dhs-9 – DeHydrogenases, Short chain, Caenorhabditis elegans

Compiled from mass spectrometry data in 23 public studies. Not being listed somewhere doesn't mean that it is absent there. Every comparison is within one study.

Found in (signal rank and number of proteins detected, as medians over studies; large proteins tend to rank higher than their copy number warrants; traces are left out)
  dauer larva — #390 of 3100 (1 study)
  larva — #500 of 3300 (1 study)
  intestine — #720 of 2100 (1 study)
  whole worm — #760 of 1400 (1 study)
  whole animal — #1400 of 4700 (4 studies, 200 to 2300)
  whole organism — #1400 of 4100 (6 studies, 1100 to 1800)
  young adult — #1700 of 5200 (2 studies, 1100 to 2400)
  whole body — #2000 of 5100 (4 studies, 1400 to 2600)

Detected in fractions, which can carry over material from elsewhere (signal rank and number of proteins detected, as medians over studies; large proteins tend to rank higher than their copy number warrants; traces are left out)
  whole-animal lysate, insoluble fraction — #330 of 2700 (1 study)
  whole-animal lysate, soluble fraction — #660 of 4000 (1 study)
  whole animal, insoluble fraction — #800 of 3900 (1 study)
  whole animal, polysomes — #790 of 2900 (1 study)

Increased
  adult day 10 vs adult day 1, in single whole adult Caenorhabditis elegans worms: 1.6x (n=10)
  adult day 5 vs adult day 1, in single whole adult Caenorhabditis elegans worms: 1.9x (n=11)
  mobility class C vs mobility class A, in single whole aged Caenorhabditis elegans worms: 2.3x (n=10)
  mobility class C vs mobility class B, in single whole aged Caenorhabditis elegans worms: 2.6x (n=10)
  GCN1 mutant vs wild type, young, in polysome fraction of Caenorhabditis elegans: 1.8x (n=3)
  ufd-3 mutant vs wild type, in whole Caenorhabditis elegans worms: 1.6x (n=3)

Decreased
  added Sip1 vs no added chaperone, in soluble fraction of lysate from non-synchronized hsp-17 deletion Caenorhabditis elegans heated at 37 °C: 1.8x (n=4)
  200 µg/mL silica nanoparticles vs water mock control, in whole 4-day-old adult Caenorhabditis elegans EG1285 unc-47p::GFP GABAergic reporter worms: 1.7x (n=6)

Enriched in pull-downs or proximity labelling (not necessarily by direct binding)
  GCN-1 pull-down vs N2 control, in GFP-Trap pull-downs from Caenorhabditis elegans: 8.6x (n=3)
  TurboID::NPP-14 pull-down vs TurboID::PIE-1 3'UTR control, in TurboID proximity-labelling pull-downs from adult Caenorhabditis elegans: 2.1x (n=3)

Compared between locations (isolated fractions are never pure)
  gonad vs intestine, single-worm tissue, in Caenorhabditis elegans: 45x lower (n=6)
  gonad vs intestine, tissue pooled from five worms, in Caenorhabditis elegans: 18x lower (n=4)
  gonad vs intestine, in Caenorhabditis elegans: 47x lower (n=3)